## COL4A5 – Collagen type IV alpha 5 chain, Bos taurus

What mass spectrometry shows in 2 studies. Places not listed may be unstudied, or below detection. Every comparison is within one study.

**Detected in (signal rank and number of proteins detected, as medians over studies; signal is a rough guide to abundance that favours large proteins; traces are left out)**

  anterior pituitary — #600 of 3800 (1 study)

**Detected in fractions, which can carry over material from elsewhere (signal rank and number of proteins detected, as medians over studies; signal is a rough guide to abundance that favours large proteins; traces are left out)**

  ovarian cortex, decellularized extracellular matrix — #84 of 1900 (1 study)
  ovarian medulla, decellularized extracellular matrix — #140 of 2200 (1 study)
  oviduct, decellularized extracellular matrix — #210 of 2500 (1 study)
  endometrium, decellularized extracellular matrix — #420 of 1900 (1 study)

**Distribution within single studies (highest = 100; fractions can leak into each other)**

  ovarian cortex decellularized extracellular matrix 100, ovarian medulla decellularized extracellular matrix 67, oviduct decellularized extracellular matrix 23, endometrium decellularized extracellular matrix 12

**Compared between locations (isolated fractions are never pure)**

  Bos taurus decellularized extracellular matrix; endometrium vs oviduct: 1.9-fold lower (n=10)